**Os01g0191100 protein (Os01g0191100) in Oryza sativa**

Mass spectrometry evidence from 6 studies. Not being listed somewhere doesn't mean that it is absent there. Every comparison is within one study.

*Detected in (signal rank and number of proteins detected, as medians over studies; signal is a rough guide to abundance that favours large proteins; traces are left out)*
leaf; no. 890 of 7500 (3 studies, 700 to 2800)
cultured cells; no. 580 of 1900 (1 study)
seedling; no. 1100 of 4200 (1 study)
shoot (Oryza sativa with Rhizoctonia solani); no. 1700 of 4300 (1 study)
seed; no. 2200 of 6000 (1 study)
shoot; no. 2100 of 4300 (1 study)

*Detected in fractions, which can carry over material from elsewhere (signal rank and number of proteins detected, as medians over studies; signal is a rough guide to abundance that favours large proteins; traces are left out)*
shoot, extracellular vesicles; no. 920 of 3900 (1 study)
shoot, extracellular vesicles (Oryza sativa with Rhizoctonia solani); no. 1000 of 3300 (1 study)